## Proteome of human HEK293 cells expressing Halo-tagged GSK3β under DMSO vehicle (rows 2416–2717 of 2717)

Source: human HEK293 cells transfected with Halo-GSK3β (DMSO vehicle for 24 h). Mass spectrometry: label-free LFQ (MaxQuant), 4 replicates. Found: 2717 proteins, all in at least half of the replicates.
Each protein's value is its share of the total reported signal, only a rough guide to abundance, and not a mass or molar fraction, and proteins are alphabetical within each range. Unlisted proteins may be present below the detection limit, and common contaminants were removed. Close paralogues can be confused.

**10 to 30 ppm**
Gene	Protein
AAGAB	Alpha- and gamma-adaptin-binding protein p34
ABR	Active breakpoint cluster region-related protein
ACP2	Lysosomal acid phosphatase
ADNP	Activity-dependent neuroprotector homeobox protein
AGO2/AGO3	Protein argonaute-2
AHCTF1	Protein ELYS
AKAP17A	A-kinase anchor protein 17A
AKAP8L	A-kinase anchor protein 8-like
ALG3	Dol-P-Man:Man(5)GlcNAc(2)-PP-Dol alpha-1,3-mannosyltransferase
ANAPC5	Anaphase-promoting complex subunit 5
APOO	MICOS complex subunit MIC26
ARAF	Serine/threonine-protein kinase A-Raf
ARSA	Arylsulfatase A
ATAD3B	ATPase family AAA domain-containing protein 3B
ATP5MF	ATP synthase F(0) complex subunit f, mitochondrial
ATP6V1D	V-type proton ATPase subunit D
AURKB	Aurora kinase B
B2M	Beta-2-microglobulin
BABAM2	BRISC and BRCA1-A complex member 2
BAG3	BAG family molecular chaperone regulator 3
BAK1	Bcl-2 homologous antagonist/killer
BDH2	Dehydrogenase/reductase SDR family member 6
BID	BH3-interacting domain death agonist
BIRC6	Dual E2 ubiquitin-conjugating enzyme/E3 ubiquitin-protein ligase BIRC6
C2CD5	C2 domain-containing protein 5
C5orf22	UPF0489 protein C5orf22
CCDC22	Coiled-coil domain-containing protein 22
CCDC51	Mitochondrial potassium channel
CD276	CD276 antigen
CDC73	Parafibromin
CDK9	Cyclin-dependent kinase 9
CDKAL1	Threonylcarbamoyladenosine tRNA methylthiotransferase
CFAP36	Cilia- and flagella-associated protein 36
CHMP5	Charged multivesicular body protein 5
CHP1	Calcineurin B homologous protein 1
CHUK	Inhibitor of nuclear factor kappa-B kinase subunit alpha
CIAO2B	Cytosolic iron-sulfur assembly component 2B
CIP2A	Protein CIP2A
CKAP2	Cytoskeleton-associated protein 2
CLPB	Mitochondrial disaggregase
CMSS1	Protein CMSS1
CNOT10	CCR4-NOT transcription complex subunit 10
CNOT3	CCR4-NOT transcription complex subunit 3
CREB1	Cyclic AMP-responsive element-binding protein 1
CREBBP/EP300	CREB-binding protein
CRLF3	Cytokine receptor-like factor 3
CYP20A1	Cytochrome P450 20A1
DCUN1D1	DCN1-like protein 1
DDI2	Protein DDI1 homolog 2
DDRGK1	DDRGK domain-containing protein 1
DHX36	ATP-dependent DNA/RNA helicase DHX36
DNAJC10	DnaJ homolog subfamily C member 10
DNTTIP2	Deoxynucleotidyltransferase terminal-interacting protein 2
DST	Dystonin
DYNC1LI2	Cytoplasmic dynein 1 light intermediate chain 2
EED	Polycomb protein EED
EIF2D	Eukaryotic translation initiation factor 2D
ELAVL2/ELAVL4	ELAV-like protein 2
EMC4	ER membrane protein complex subunit 4
EPB41L5	Band 4.1-like protein 5
ERGIC1	Endoplasmic reticulum-Golgi intermediate compartment protein 1
EXOC4	Exocyst complex component 4
FBXO22	F-box only protein 22
FHOD1	FH1/FH2 domain-containing protein 1
FIP1L1	Pre-mRNA 3'-end-processing factor FIP1
FKBP10	Peptidyl-prolyl cis-trans isomerase FKBP10
FKBP9	Peptidyl-prolyl cis-trans isomerase FKBP9
FLNC	Filamin-C
FNDC3A	Fibronectin type-III domain-containing protein 3A
GALNT7	N-acetylgalactosaminyltransferase 7
GATAD2A	Transcriptional repressor p66-alpha
GCFC2	Intron Large complex component GCFC2
GFM2	Ribosome-releasing factor 2, mitochondrial
GINS4	DNA replication complex GINS protein SLD5
Gk	Glycerol kinase
GLYR1	Cytokine-like nuclear factor N-PAC
GM2A	Ganglioside GM2 activator
GNAI1	Guanine nucleotide-binding protein G(i) subunit alpha-1
GNE	Bifunctional UDP-N-acetylglucosamine 2-epimerase/N-acetylmannosamine kinase
GNG10	Guanine nucleotide-binding protein G(I)/G(S)/G(O) subunit gamma-10
GOLPH3	Golgi phosphoprotein 3
GPT2	Alanine aminotransferase 2
GRIPAP1	GRIP1-associated protein 1
GTF2F1	General transcription factor IIF subunit 1
GTF3C2	General transcription factor 3C polypeptide 2
GYS1	Glycogen [starch] synthase, muscle
HARS2	Histidine--tRNA ligase, mitochondrial
HEBP1	Heme-binding protein 1
HECTD3	E3 ubiquitin-protein ligase HECTD3
HEXIM1	Protein HEXIM1
HLCS	Biotin--protein ligase
HMGCL	Hydroxymethylglutaryl-CoA lyase, mitochondrial
HMOX2	Heme oxygenase 2
Hpca	Neuron-specific calcium-binding protein hippocalcin
HTRA2/HTRA3	Serine protease HTRA2, mitochondrial
HTT	Huntingtin
INTS3	Integrator complex subunit 3
IRF2BP1	Interferon regulatory factor 2-binding protein 1
IRF2BP2	Interferon regulatory factor 2-binding protein 2
KATNB1	Katanin p80 WD40 repeat-containing subunit B1
KIF14	Kinesin-like protein KIF14
KIF3A	Kinesin-like protein KIF3A
KIFC1	Kinesin-like protein KIFC1
KLC1	Kinesin light chain 1
KNTC1	Kinetochore-associated protein 1
KPNA3	Importin subunit alpha-4
LCMT1	Leucine carboxyl methyltransferase 1
LEO1	RNA polymerase-associated protein LEO1
LMAN2L	VIP36-like protein
LRRFIP1	Leucine-rich repeat flightless-interacting protein 1
LYPLAL1	Lysophospholipase-like protein 1
MAEA	E3 ubiquitin-protein transferase MAEA
MAIP1	m-AAA protease-interacting protein 1, mitochondrial
MED15	Mediator of RNA polymerase II transcription subunit 15
MED16	Mediator of RNA polymerase II transcription subunit 16
MED23	Mediator of RNA polymerase II transcription subunit 23
MFN2	Mitofusin-2
MID1	E3 ubiquitin-protein ligase Midline-1
MIPEP	Mitochondrial intermediate peptidase
MORF4L1	Mortality factor 4-like protein 1
MPV17L2	Mpv17-like protein 2
MRPL24	Large ribosomal subunit protein uL24m
MRPL27	Large ribosomal subunit protein bL27m
MRPL41	Large ribosomal subunit protein mL41
MRPL50	Large ribosomal subunit protein mL50
MRPS18A	Large ribosomal subunit protein mL66
MRPS33	Small ribosomal subunit protein mS33
MRPS9	Small ribosomal subunit protein uS9m
MT-ATP8	ATP synthase F(0) complex subunit 8
MTMR1	Phosphatidylinositol-3-phosphate phosphatase MTMR1
MVB12A	Multivesicular body subunit 12A
MYL6B	Myosin light chain 6B
NCAM1	Neural cell adhesion molecule 1
NECAP2	Adaptin ear-binding coat-associated protein 2
NEK7	Serine/threonine-protein kinase Nek7
NEK9	Serine/threonine-protein kinase Nek9
Nf1	Neurofibromin
NFS1	Cysteine desulfurase
NFYC	Nuclear transcription factor Y subunit gamma
NGDN	Neuroguidin
NIBAN2	Protein Niban 2
NR2C2AP	Nuclear receptor 2C2-associated protein
NT5C2	Cytosolic purine 5'-nucleotidase
NUDCD1	NudC domain-containing protein 1
NUDT16L1	Tudor-interacting repair regulator protein
NUF2	Kinetochore protein Nuf2
NUP153	Nuclear pore complex protein Nup153
NVL	Nuclear valosin-containing protein-like
OGFR	Opioid growth factor receptor
ORC5	Origin recognition complex subunit 5
PALS2	Protein PALS2
PARG	Poly(ADP-ribose) glycohydrolase
PBK	Lymphokine-activated killer T-cell-originated protein kinase
Pcbd1	Pterin-4-alpha-carbinolamine dehydratase
PCK2	Phosphoenolpyruvate carboxykinase [GTP], mitochondrial
PDK3	[Pyruvate dehydrogenase (acetyl-transferring)] kinase isozyme 3, mitochondrial
PDXDC1	Pyridoxal-dependent decarboxylase domain-containing protein 1
PEX19	Peroxisomal biogenesis factor 19
PI4K2A	Phosphatidylinositol 4-kinase type 2-alpha
PIGK	GPI-anchor transamidase
PITPNA	Phosphatidylinositol transfer protein alpha isoform
PLPBP	Pyridoxal phosphate homeostasis protein
PLXNB2	Plexin-B2
PMVK	Phosphomevalonate kinase
PNN	Pinin
POGLUT2	Protein O-glucosyltransferase 2
POGZ	Pogo transposable element with ZNF domain
POLA2	DNA polymerase alpha subunit B
PREB	Guanine nucleotide-exchange factor SEC12
PTGR3	Prostaglandin reductase 3
PTPN9	Tyrosine-protein phosphatase non-receptor type 9
PVR	Poliovirus receptor
QPCTL	Glutaminyl-peptide cyclotransferase-like protein
QRSL1	Glutamyl-tRNA(Gln) amidotransferase subunit A, mitochondrial
QTRT1	Queuine tRNA-ribosyltransferase catalytic subunit 1
RABGGTA	Geranylgeranyl transferase type-2 subunit alpha
RBM17	Splicing factor 45
RBM27	RNA-binding protein 27
REXO2	Oligoribonuclease, mitochondrial
RHOB	Rho-related GTP-binding protein RhoB
RIDA	2-iminobutanoate/2-iminopropanoate deaminase
RIOK2	Serine/threonine-protein kinase RIO2
RMND5A	E3 ubiquitin-protein transferase RMND5A
RPP40	Ribonuclease P protein subunit p40
RPTOR	Regulatory-associated protein of mTOR
RRP7A	Ribosomal RNA-processing protein 7 homolog A
S100A13	Protein S100-A13
SCLY	Selenocysteine lyase
SCML2	Sex comb on midleg-like protein 2
SDF2L1	Stromal cell-derived factor 2-like protein 1
SH3GLB1	Endophilin-B1
SH3GLB2	Endophilin-B2
SKP2	S-phase kinase-associated protein 2
SLC16A1	Monocarboxylate transporter 1
SLC2A1	Solute carrier family 2, facilitated glucose transporter member 1
SLTM	SAFB-like transcription modulator
SMARCD2	SWI/SNF-related matrix-associated actin-dependent regulator of chromatin subfamily D member 2
SMG8	Nonsense-mediated mRNA decay factor SMG8
SMNDC1	Survival of motor neuron-related-splicing factor 30
SNX17	Sorting nexin-17
SPATS2L	SPATS2-like protein
SPC24	Kinetochore protein Spc24
SPTLC2	Serine palmitoyltransferase 2
SRPK2	SRSF protein kinase 2
SRSF4	Serine/arginine-rich splicing factor 4
SRXN1	Sulfiredoxin-1
STXBP2	Syntaxin-binding protein 2
TAOK1	Serine/threonine-protein kinase TAO1
TAX1BP3	Tax1-binding protein 3
TBC1D15	TBC1 domain family member 15
THADA	tRNA (32-2'-O)-methyltransferase regulator THADA
TIA1	Cytotoxic granule associated RNA binding protein TIA1
TJP1	Tight junction protein 1
TKFC	Triokinase/FMN cyclase
TMEM106B	Transmembrane protein 106B
TMEM165	Putative divalent cation/proton antiporter TMEM165
TMEM70	Transmembrane protein 70, mitochondrial
TRMT6	tRNA (adenine(58)-N(1))-methyltransferase non-catalytic subunit TRM6
TRRAP	Transformation/transcription domain-associated protein
TSPAN13	Tetraspanin-13
UBL7	Ubiquitin-like protein 7
UBR5	E3 ubiquitin-protein ligase UBR5
URB1	Nucleolar pre-ribosomal-associated protein 1
URB2	Unhealthy ribosome biogenesis protein 2 homolog
USP16	Ubiquitin carboxyl-terminal hydrolase 16
VAC14	Protein VAC14 homolog
VPS4A	Vacuolar protein sorting-associated protein 4A
VPS50	Syndetin
WDFY1	WD repeat and FYVE domain-containing protein 1
WDR48	WD repeat-containing protein 48
WDR6	tRNA (34-2'-O)-methyltransferase regulator WDR6
WDR70	WD repeat-containing protein 70
XPO4	Exportin-4
XRN1	5'-3' exoribonuclease 1
YRDC	Threonylcarbamoyl-AMP synthase
ZC3H18	Zinc finger CCCH domain-containing protein 18
ZNF512	Zinc finger protein 512
ZNF638	Zinc finger protein 638

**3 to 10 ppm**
Gene	Protein
ACTR6	Actin-related protein 6
ANKRD28	Serine/threonine-protein phosphatase 6 regulatory ankyrin repeat subunit A
APOBEC3C	DNA dC->dU-editing enzyme APOBEC-3C
ARFGAP1	ADP-ribosylation factor GTPase-activating protein 1
ATAD1	Outer mitochondrial transmembrane helix translocase
ATG16L1	Autophagy-related protein 16-1
ATG4B	Cysteine protease ATG4B
B3GAT3	Galactosylgalactosylxylosylprotein 3-beta-glucuronosyltransferase 3
BCS1L	Mitochondrial chaperone BCS1
BRAT1	Integrator complex assembly factor BRAT1
C17orf75	Protein Njmu-R1
CNOT6L/CNOT6	CCR4-NOT transcription complex subunit 6-like
COQ5	2-methoxy-6-polyprenyl-1,4-benzoquinol methylase, mitochondrial
CRYZL1	Quinone oxidoreductase-like protein 1
DBT	Lipoamide acyltransferase component of branched-chain alpha-keto acid dehydrogenase complex, mitochondrial
DHTKD1	2-oxoadipate dehydrogenase complex component E1
DHX38	Pre-mRNA-splicing factor ATP-dependent RNA helicase PRP16
DPH5	Diphthine methyl ester synthase
EFL1	Elongation factor-like GTPase 1
EPS15	Epidermal growth factor receptor substrate 15
ETNK1	Ethanolamine kinase 1
FKBP15	FK506-binding protein 15
GNB1L	Guanine nucleotide-binding protein subunit beta-like protein 1
GPN3	GPN-loop GTPase 3
HIF1AN	Hypoxia-inducible factor 1-alpha inhibitor
IFT25	Intraflagellar transport protein 25 homolog
ISOC2	Isochorismatase domain-containing protein 2
LRRC8A	Volume-regulated anion channel subunit LRRC8A
LZTFL1	Leucine zipper transcription factor-like protein 1
MAGED2	Melanoma-associated antigen D2
MAPK9/MAPK8/MAPK10	Mitogen-activated protein kinase 9
MARS2	Methionine--tRNA ligase, mitochondrial
MFN1	Mitofusin-1
MLST8	Target of rapamycin complex subunit LST8
MPG	DNA-3-methyladenine glycosylase
MRPL16	Large ribosomal subunit protein uL16m
MTMR6	Phosphatidylinositol-3,5-bisphosphate 3-phosphatase MTMR6
NIBAN1	Protein Niban 1
NSMCE1	Non-structural maintenance of chromosomes element 1 homolog
PHKA1	Phosphorylase b kinase regulatory subunit alpha, skeletal muscle isoform
PHKB	Phosphorylase b kinase regulatory subunit beta
PI4KA/PI4KAP2	Phosphatidylinositol 4-kinase alpha
PIR	Pirin
PLA2G15	Lysosomal phospholipase A and acyltransferase
POLR3B	DNA-directed RNA polymerase III subunit RPC2
POLR3C	DNA-directed RNA polymerase III subunit RPC3
PTGFRN	Prostaglandin F2 receptor negative regulator
PTPN23	Tyrosine-protein phosphatase non-receptor type 23
RABL6	Rab-like protein 6
RING1	E3 ubiquitin-protein ligase RING1
RNF214	RING finger protein 214
SARM1	NAD(+) hydrolase SARM1
SEPHS2	Selenide, water dikinase 2
SETDB1	Histone-lysine N-methyltransferase SETDB1
SMARCAD1	SWI/SNF-related matrix-associated actin-dependent regulator of chromatin subfamily A containing DEAD/H box 1
SPAG5	Sperm-associated antigen 5
SPOUT1	28S rRNA (uridine-N(3))-methyltransferase
SPRYD7	SPRY domain-containing protein 7
THUMPD3	tRNA (guanine(6)-N(2))-methyltransferase THUMP3
TXNL4A	Thioredoxin-like protein 4A
UBE3A	Ubiquitin-protein ligase E3A
UXT	Protein UXT
VPS18	Vacuolar protein sorting-associated protein 18 homolog

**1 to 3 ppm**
Gene	Description
WAC	WW domain-containing adapter protein with coiled-coil